**Chlorocebus sabaeus PIK3C3, Phosphatidylinositol 3-kinase catalytic subunit type 3**

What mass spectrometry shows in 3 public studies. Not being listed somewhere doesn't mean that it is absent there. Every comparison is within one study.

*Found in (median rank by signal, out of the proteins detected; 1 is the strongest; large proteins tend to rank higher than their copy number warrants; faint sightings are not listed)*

* Vero E6 cells (Chlorocebus sabaeus with Severe acute respiratory syndrome coronavirus 2): rank 2400 of 4300 (1 study)
* COS-7 cells: rank 3300 of 7900 (1 study)
* Vero E6 cells: rank 3000 of 5100 (2 studies, 1700 to 4300)